CORO2A (Coronin), Sus scrofa

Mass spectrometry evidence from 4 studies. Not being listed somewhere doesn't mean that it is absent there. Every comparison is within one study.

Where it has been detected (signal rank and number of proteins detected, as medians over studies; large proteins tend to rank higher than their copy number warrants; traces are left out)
jejunum	rank 770 of 3500 (1 study)
duodenum	rank 780 of 3500 (1 study)
ileum	rank 900 of 3300 (1 study)
stomach pylorus	rank 1000 of 3000 (1 study)
jejunum	rank 740 of 1300 (1 study)
distal colon	rank 1300 of 3200 (1 study)
jejunum (Sus scrofa domesticus with Porcine epidemic diarrhea virus)	rank 860 of 1300 (1 study)
pancreatic ductal organoids	rank 2900 of 8300 (1 study)
caudate nucleus	rank 2900 of 5100 (1 study)
cerebral cortex	rank 3000 of 4600 (1 study)

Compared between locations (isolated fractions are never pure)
jejunum vs proximal colon, in gastrointestinal mucus of adult pig: 1.5-fold higher (n=3)